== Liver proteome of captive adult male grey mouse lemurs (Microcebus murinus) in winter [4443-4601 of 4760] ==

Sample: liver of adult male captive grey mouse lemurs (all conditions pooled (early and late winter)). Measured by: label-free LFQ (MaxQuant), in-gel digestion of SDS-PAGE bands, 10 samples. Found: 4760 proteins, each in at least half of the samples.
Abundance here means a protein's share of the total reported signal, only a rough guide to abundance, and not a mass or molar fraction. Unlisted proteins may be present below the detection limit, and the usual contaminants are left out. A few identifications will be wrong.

4443. XP_020139405.1 (methylosome protein 50 isoform X2); 0.8 ppm, found in 6 of 10
4444. XP_012615062.1 (dimethyladenosine transferase 1, mitochondrial isoform X2); 0.8 ppm
4445. XP_012633177.1 (pleckstrin homology domain-containing family G member 3 isoform X11); 0.8 ppm
4446. XP_012600679.1 (CD302 antigen isoform X2); 0.79 ppm
4447. XP_012598939.1 (zinc finger protein 598 isoform X2); 0.79 ppm, found in 9 of 10
4448. XP_020140522.1 (motile sperm domain-containing protein 2 isoform X2); 0.79 ppm, found in 9 of 10
4449. XP_012621711.1 (cytochrome P450 2U1); 0.78 ppm, found in 9 of 10
4450. XP_012594717.1 (receptor expression-enhancing protein 4); 0.78 ppm, found in 7 of 10
4451. XP_012615867.1 (eukaryotic translation initiation factor 2D isoform X3); 0.77 ppm
4452. XP_012602350.1 (LEM domain-containing protein 2 isoform X4); 0.77 ppm, found in 9 of 10
4453. XP_012596881.1 (bifunctional lysine-specific demethylase and histidyl-hydroxylase NO66); 0.76 ppm
4454. XP_012604257.1 (nucleotide exchange factor SIL1); 0.76 ppm
4455. XP_012592248.1 (protein prenyltransferase alpha subunit repeat-containing protein 1); 0.76 ppm
4456. XP_020143407.1 (beta-parvin isoform X3); 0.75 ppm
4457. XP_012635930.1 (serine/threonine-protein kinase 4); 0.75 ppm, found in 7 of 10
4458. XP_020143327.1 (copine-8); 0.75 ppm, found in 7 of 10
4459. XP_012642789.1 (drebrin isoform X3); 0.75 ppm, found in 9 of 10
4460. XP_012612928.1 (nuclear pore complex protein Nup50); 0.75 ppm, found in 9 of 10
4461. XP_012593114.1 (transforming growth factor-beta receptor-associated protein 1); 0.75 ppm
4462. XP_012610576.1 (thioredoxin-related transmembrane protein 4); 0.74 ppm
4463. XP_020135910.1 (glutamine-rich protein 1); 0.74 ppm
4464. XP_012631879.1 (RNA polymerase II subunit A C-terminal domain phosphatase SSU72); 0.74 ppm, found in 8 of 10
4465. XP_012621040.1 (ribonuclease P protein subunit p30 isoform X1); 0.73 ppm, found in 9 of 10
4466. XP_012646129.1 (DNA (cytosine-5)-methyltransferase 1 isoform X3); 0.73 ppm
4467. XP_012613647.1 (protein FAM3A isoform X3); 0.73 ppm, found in 8 of 10
4468. XP_012615039.1 (AT-rich interactive domain-containing protein 1B isoform X11); 0.73 ppm, found in 7 of 10
4469. XP_012619893.1 (GA-binding protein alpha chain); 0.73 ppm
4470. XP_012626977.1 (nischarin isoform X2); 0.73 ppm, found in 9 of 10
4471. XP_012639246.1 (mothers against decapentaplegic homolog 1 isoform X2); 0.73 ppm, found in 7 of 10
4472. XP_012616496.1 (coiled-coil domain-containing protein 115); 0.73 ppm
4473. XP_012629999.1 (atypical kinase COQ8B, mitochondrial isoform X2); 0.73 ppm, found in 8 of 10
4474. XP_012594358.1 (partitioning defective 3 homolog B); 0.73 ppm
4475. XP_012599135.1 (3-phosphoinositide-dependent protein kinase 1 isoform X3); 0.73 ppm, found in 8 of 10
4476. XP_012604733.1 (gamma-glutamyltransferase 5 isoform X1); 0.72 ppm
4477. XP_012593560.1 (ran-binding protein 6 isoform X1); 0.72 ppm
4478. XP_012611565.1 (signal-induced proliferation-associated 1-like protein 1 isoform X2); 0.72 ppm, found in 8 of 10
4479. XP_012646509.1 (poly(A) polymerase alpha isoform X3); 0.71 ppm, found in 9 of 10
4480. XP_012600582.1 (aquaporin-11); 0.71 ppm, found in 7 of 10
4481. XP_012591597.1 (dedicator of cytokinesis protein 4 isoform X8); 0.71 ppm, found in 9 of 10
4482. XP_012612817.1 (crooked neck-like protein 1); 0.71 ppm, found in 9 of 10
4483. XP_012613148.1 (beta-adrenergic receptor kinase 1 isoform X2); 0.71 ppm
4484. XP_012599836.1 (coagulation factor XIII B chain isoform X2); 0.71 ppm
4485. XP_012616810.1 (E3 ubiquitin-protein ligase CBL-C); 0.71 ppm, found in 6 of 10
4486. XP_012629404.1 (tetratricopeptide repeat protein 7B isoform X4); 0.71 ppm
4487. XP_012638249.1 (pre-mRNA-processing factor 39 isoform X4); 0.71 ppm, found in 8 of 10
4488. XP_012618736.1 (tyrosine-protein kinase Fes/Fps isoform X2); 0.71 ppm
4489. XP_012629789.1 (protein RMD5 homolog A); 0.7 ppm, found in 7 of 10
4490. XP_012623971.1 (peroxisomal biogenesis factor 3 isoform X1); 0.7 ppm, found in 9 of 10
4491. XP_012596914.2 (acyl-coenzyme A thioesterase 1 isoform X2); 0.7 ppm, found in 6 of 10
4492. XP_012642403.1 (metal transporter CNNM3 isoform X2); 0.7 ppm, found in 9 of 10
4493. XP_020142842.1 (utrophin-like); 0.69 ppm, found in 6 of 10
4494. XP_020144038.1 (signal transducing adapter molecule 2); 0.69 ppm
4495. XP_012600612.1 (transmembrane protein 135 isoform X1); 0.69 ppm, found in 6 of 10
4496. XP_012615521.1 (poly); 0.69 ppm, found in 8 of 10
4497. XP_012645864.1 (tRNA (guanine(26)-N(2))-dimethyltransferase isoform X1); 0.69 ppm
4498. XP_012596894.1 (armadillo repeat-containing protein 6 isoform X2); 0.69 ppm
4499. XP_020138100.1 (pyruvate dehydrogenase phosphatase regulatory subunit, mitochondrial isoform X2); 0.69 ppm, found in 9 of 10
4500. XP_012626692.1 (leucine-rich repeat protein SHOC-2); 0.69 ppm, found in 8 of 10
4501. XP_020139901.1 (protein RUFY3); 0.69 ppm
4502. XP_012600922.1 (WD repeat-containing protein 7 isoform X3); 0.68 ppm
4503. XP_012639464.1 (transmembrane protein 41B isoform X1); 0.68 ppm, found in 9 of 10
4504. XP_012644196.1 (CCR4-NOT transcription complex subunit 2 isoform X3); 0.68 ppm, found in 9 of 10
4505. XP_020136453.1 (diphthamide biosynthesis protein 1 isoform X2); 0.68 ppm
4506. XP_012615802.1 (NFX1-type zinc finger-containing protein 1); 0.68 ppm
4507. XP_012637601.1 (acetoacetyl-CoA synthetase isoform X2); 0.68 ppm, found in 9 of 10
4508. XP_012641455.2 (coxsackievirus and adenovirus receptor isoform X3); 0.68 ppm
4509. XP_012635876.1 (oxysterol-binding protein-related protein 11); 0.67 ppm
4510. XP_012607911.1 (fibulin-2 isoform X2); 0.67 ppm
4511. XP_012593935.2 (TLD domain-containing protein 1 isoform X2); 0.67 ppm, found in 9 of 10
4512. XP_012617600.1 (protein Shroom1 isoform X2); 0.67 ppm
4513. XP_012627630.1 (nucleoporin NUP188 homolog isoform X2); 0.67 ppm
4514. XP_020145537.1 (protein cordon-bleu isoform X11); 0.67 ppm, found in 6 of 10
4515. XP_012641582.1 (GTPase IMAP family member 8 isoform X1); 0.67 ppm
4516. XP_012636340.1 (fat storage-inducing transmembrane protein 2 isoform X1); 0.66 ppm, found in 6 of 10
4517. XP_012598261.1 (anaphase-promoting complex subunit 1 isoform X2); 0.66 ppm
4518. XP_012603476.1 (importin-8); 0.66 ppm
4519. XP_012593660.1 (exocyst complex component 8); 0.66 ppm
4520. XP_012596156.1 (GPI transamidase component PIG-S); 0.66 ppm
4521. XP_012639918.1 (zinc finger CCCH domain-containing protein 7A); 0.66 ppm
4522. XP_012625899.1 (syntaxin-16 isoform X6); 0.66 ppm, found in 9 of 10
4523. XP_012593707.1 (interferon regulatory factor 2-binding protein 2 isoform X2); 0.65 ppm
4524. XP_012628557.1 (tight junction-associated protein 1 isoform X2); 0.65 ppm, found in 6 of 10
4525. XP_012596943.1 (acyl-coenzyme A thioesterase 4-like); 0.65 ppm, found in 9 of 10
4526. XP_012597574.1 (elongator complex protein 2 isoform X1); 0.65 ppm
4527. XP_012609750.1 (PIH1 domain-containing protein 1 isoform X1); 0.65 ppm, found in 8 of 10
4528. XP_012612097.1 (hepatocyte nuclear factor 1-alpha isoform X2); 0.65 ppm
4529. XP_012646051.1 (dedicator of cytokinesis protein 6 isoform X3); 0.64 ppm, found in 9 of 10
4530. XP_012645883.1 (nuclear factor 1 X-type isoform X11); 0.64 ppm, found in 8 of 10
4531. XP_012593284.1 (MAPK regulated corepressor interacting protein 2); 0.64 ppm, found in 5 of 10
4532. XP_012628965.1 (rho guanine nucleotide exchange factor 12 isoform X4); 0.64 ppm, found in 8 of 10
4533. XP_012612000.1 (F-box/WD repeat-containing protein 8); 0.64 ppm
4534. XP_020142565.1 (SRSF protein kinase 1); 0.64 ppm, found in 7 of 10
4535. XP_012616815.1 (nectin-2 isoform X2); 0.63 ppm, found in 6 of 10
4536. XP_012592737.1 (RCC1 and BTB domain-containing protein 2 isoform X3); 0.63 ppm, found in 9 of 10
4537. XP_012625270.1 (nuclear factor NF-kappa-B p100 subunit isoform X3); 0.63 ppm, found in 9 of 10
4538. XP_012614498.1 (cleavage and polyadenylation specificity factor subunit 4 isoform X3); 0.63 ppm, found in 9 of 10
4539. XP_012605587.1 (beta-adducin); 0.62 ppm
4540. XP_012594479.1 (caspase-10); 0.62 ppm, found in 7 of 10
4541. XP_012616952.1 (striatin-4 isoform X2); 0.62 ppm, found in 9 of 10
4542. XP_012629812.1 (acetyl-coenzyme A transporter 1); 0.62 ppm
4543. XP_012593200.1 (hsp90 co-chaperone Cdc37-like 1); 0.62 ppm
4544. XP_012617297.1 (tryptophan--tRNA ligase, mitochondrial isoform X1); 0.62 ppm
4545. XP_012629636.1 (endoplasmic reticulum aminopeptidase 2); 0.62 ppm, found in 9 of 10
4546. XP_012597806.1 (protein arginine N-methyltransferase 7 isoform X1); 0.62 ppm
4547. XP_012633493.1 (zinc finger protein-like 1); 0.61 ppm
4548. XP_012643776.1 (WD repeat-containing protein 43 isoform X2); 0.61 ppm, found in 6 of 10
4549. XP_012612680.1 (N-acylglucosamine 2-epimerase isoform X2); 0.61 ppm
4550. XP_012610819.1 (zinc finger CCHC domain-containing protein 5); 0.61 ppm, found in 7 of 10
4551. XP_012602107.1 (RAD50-interacting protein 1 isoform X2); 0.6 ppm, found in 9 of 10
4552. XP_012632162.1 (DNA topoisomerase 3-beta-1); 0.6 ppm, found in 9 of 10
4553. XP_012608636.1 (autophagy protein 5 isoform X4); 0.6 ppm, found in 8 of 10
4554. XP_012631456.1 (target of EGR1 protein 1 isoform X1); 0.59 ppm, found in 8 of 10
4555. XP_012592465.1 (mitofusin-1); 0.59 ppm
4556. XP_012645401.1 (diacylglycerol kinase zeta isoform X16); 0.59 ppm, found in 8 of 10
4557. XP_012627275.1 (rab GTPase-activating protein 1 isoform X3); 0.59 ppm
4558. XP_020143198.1 (pleckstrin homology domain-containing family A member 5 isoform X13); 0.58 ppm, found in 7 of 10
4559. XP_012627434.1 (E3 ubiquitin-protein ligase LRSAM1 isoform X1); 0.58 ppm
4560. XP_012627866.1 (parafibromin isoform X1); 0.58 ppm
4561. XP_012633481.1 (sorting nexin-15 isoform X2); 0.58 ppm, found in 9 of 10
4562. XP_012603440.1 (endoplasmic reticulum-Golgi intermediate compartment protein 2); 0.57 ppm, found in 9 of 10
4563. XP_012636727.1 (phosphatidate phosphatase LPIN3 isoform X2); 0.57 ppm, found in 9 of 10
4564. XP_012636908.1 (ras GTPase-activating protein 1); 0.57 ppm, found in 9 of 10
4565. XP_012593164.1 (phenylalanine--tRNA ligase, mitochondrial isoform X1); 0.57 ppm
4566. XP_020142692.1 (protein MTO1 homolog, mitochondrial isoform X2); 0.57 ppm
4567. XP_012600561.1 (proteasomal ATPase-associated factor 1 isoform X1); 0.57 ppm, found in 8 of 10
4568. XP_012620690.1 (protein argonaute-1 isoform X2); 0.57 ppm
4569. XP_012642645.1 (peroxisome assembly protein 12); 0.57 ppm, found in 9 of 10
4570. XP_012626658.1 (NCK-interacting protein with SH3 domain isoform X1); 0.57 ppm
4571. XP_012604932.1 (insulin receptor substrate 1); 0.56 ppm, found in 9 of 10
4572. XP_012618325.1 (neutral ceramidase isoform X2); 0.56 ppm, found in 7 of 10
4573. XP_012626357.1 (transmembrane protein 2); 0.56 ppm, found in 7 of 10
4574. XP_012615962.1 (myeloid leukemia factor 2); 0.56 ppm, found in 8 of 10
4575. XP_012603752.1 (properdin); 0.56 ppm, found in 5 of 10
4576. XP_012643866.1 (schlafen family member 5 isoform X1); 0.55 ppm, found in 9 of 10
4577. XP_012618823.1 (nudC domain-containing protein 3 isoform X2); 0.55 ppm, found in 9 of 10
4578. XP_020145064.1 (target of rapamycin complex 2 subunit MAPKAP1); 0.55 ppm
4579. XP_012595974.1 (CCR4-NOT transcription complex subunit 11); 0.55 ppm
4580. XP_012618763.1 (calcium and integrin-binding protein 1 isoform X4); 0.55 ppm, found in 8 of 10
4581. XP_012635726.1 (GPI transamidase component PIG-T); 0.55 ppm, found in 8 of 10
4582. XP_012606824.1 (ras-related protein Rab-23); 0.54 ppm, found in 6 of 10
4583. XP_012616900.1 (dnaJ homolog subfamily C member 22); 0.54 ppm
4584. XP_012632607.1 (mitochondrial inner membrane protease ATP23 homolog isoform X1); 0.54 ppm, found in 8 of 10
4585. XP_012643755.1 (GPN-loop GTPase 1); 0.54 ppm, found in 9 of 10
4586. XP_012620856.1 (BSD domain-containing protein 1 isoform X3); 0.54 ppm, found in 6 of 10
4587. XP_012596551.1 (lysosomal thioesterase PPT2 isoform X3); 0.54 ppm, found in 5 of 10
4588. XP_012615101.2 (mitogen-activated protein kinase kinase kinase 4 isoform X5); 0.53 ppm
4589. XP_020135909.1 (E3 ubiquitin-protein ligase ARIH2); 0.53 ppm, found in 6 of 10
4590. XP_012602723.1 (SWI/SNF-related matrix-associated actin-dependent regulator of chromatin subfamily D member 2 isoform X1); 0.53 ppm, found in 8 of 10
4591. XP_012643682.1 (prolactin regulatory element-binding protein isoform X1); 0.53 ppm, found in 8 of 10
4592. XP_012634523.1 (trafficking protein particle complex subunit 10 isoform X1); 0.53 ppm
4593. XP_020140879.1 (SLAIN motif-containing protein 2); 0.53 ppm, found in 9 of 10
4594. XP_020144510.1 (protein virilizer homolog isoform X1); 0.53 ppm, found in 9 of 10
4595. XP_012638829.1 (macrophage erythroblast attacher); 0.53 ppm, found in 9 of 10
4596. XP_012598357.1 (phospholipid transfer protein); 0.52 ppm, found in 9 of 10
4597. XP_012600802.1 (mothers against decapentaplegic homolog 2 isoform X2); 0.52 ppm, found in 6 of 10
4598. XP_012594013.1 (transmembrane protein 261); 0.52 ppm, found in 5 of 10
4599. XP_020136516.1 (zinc finger ZZ-type and EF-hand domain-containing protein 1-like isoform X3); 0.52 ppm
4600. XP_012639605.1 (store-operated calcium entry-associated regulatory factor isoform X2); 0.52 ppm, found in 7 of 10
4601. XP_012632458.1 (methionine--tRNA ligase, mitochondrial); 0.52 ppm, found in 8 of 10